A0A0D9R478 (NADH dehydrogenase [ubiquinone] 1 beta subcomplex subunit 4), Chlorocebus sabaeus

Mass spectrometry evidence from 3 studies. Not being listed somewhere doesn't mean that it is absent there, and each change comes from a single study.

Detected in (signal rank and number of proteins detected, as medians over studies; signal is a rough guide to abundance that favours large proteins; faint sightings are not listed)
- COS-7 cells [no. 1400 of 7900 (1 study)]
- Vero E6 cells (Chlorocebus sabaeus with Severe acute respiratory syndrome coronavirus 2) [no. 2900 of 5300 (2 studies, 2000 to 3800)]
- Vero E6 cells [no. 3600 of 6100 (1 study)]